== GCD7 (Translation initiation factor eIF2B subunit beta) in Saccharomyces cerevisiae ==

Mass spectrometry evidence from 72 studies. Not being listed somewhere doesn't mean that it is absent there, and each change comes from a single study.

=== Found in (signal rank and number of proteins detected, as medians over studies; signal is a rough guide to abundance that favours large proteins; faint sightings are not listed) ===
cultured cells: #1100 of 3200 (69 studies, middle half 920 to 1400)
meiotic cells: #1400 of 2600 (1 study)

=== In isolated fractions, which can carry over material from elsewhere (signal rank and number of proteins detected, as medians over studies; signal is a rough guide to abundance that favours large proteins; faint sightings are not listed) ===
cultured cells, ribosomes: #380 of 1900 (1 study)
cultured cells, ER membranes, Rtn1 immunoisolation: #650 of 2300 (1 study)
cultured cells, 78,000 g pellet: #750 of 2800 (1 study)
cultured cells, insoluble fraction: #820 of 3300 (1 study)
cultured cells, carbonate-washed membranes: #830 of 2900 (1 study)
cultured cells, crude membranes: #940 of 3500 (1 study)

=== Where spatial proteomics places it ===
cytosol: yeast cells

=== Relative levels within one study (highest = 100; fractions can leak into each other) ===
fractions of cultured cells: cytosol 100, 78,000 g pellet 96, 1,000 g pellet 59, 24,000 g pellet 58, down to 6,000 g pellet 44

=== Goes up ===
sucrose gradient fractions of formaldehyde-crosslinked cytoplasmic extracts from Saccharomyces cerevisiae BY4741 cells | 0.45 mM H2O2 (15 min) vs untreated, monosome fraction | 2.6x (n=4)

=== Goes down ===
wild-type Saccharomyces cerevisiae cells grown in SCD medium | tunicamycin (4 h) vs untreated | 1.6x (n=4)
wild-type Saccharomyces cerevisiae cells grown in SCD medium | tunicamycin (4 h) vs untreated, in rpn4 deletion cells | 1.5x (n=4)

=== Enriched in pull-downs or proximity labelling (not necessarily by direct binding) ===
anti-GFP pull-downs from phosphate-starved Saccharomyces cerevisiae cells | GFP-Atg11 pull-down vs GFP alone | quantified only in Atg11 with Pho81 (n=4)

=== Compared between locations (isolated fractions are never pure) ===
Saccharomyces cerevisiae cells expressing Elo3 bait grown in SCD complete medium | Elo3-isolated ER membranes vs whole cell lysate | 1.5x higher (n=3)
Saccharomyces cerevisiae cells expressing Rtn1 bait grown in SCD complete medium | Rtn1-isolated ER membranes vs whole cell lysate | 1.6x higher (n=3)